# A0A287M5E2 Fructose-bisphosphate aldolase, Hordeum vulgare

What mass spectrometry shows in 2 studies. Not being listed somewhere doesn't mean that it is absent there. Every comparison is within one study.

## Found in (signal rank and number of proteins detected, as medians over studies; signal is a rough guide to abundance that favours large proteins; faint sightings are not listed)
  root	#7 of 1900 (1 study)
  shoot	#18 of 1800 (1 study)
  root tip	#52 of 3900 (1 study)

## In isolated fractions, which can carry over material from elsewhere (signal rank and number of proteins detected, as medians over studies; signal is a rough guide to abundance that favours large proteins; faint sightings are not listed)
  root tip, chromosome-depleted fraction	#240 of 4200 (1 study)
  root tip, chromosomes	#290 of 3400 (1 study)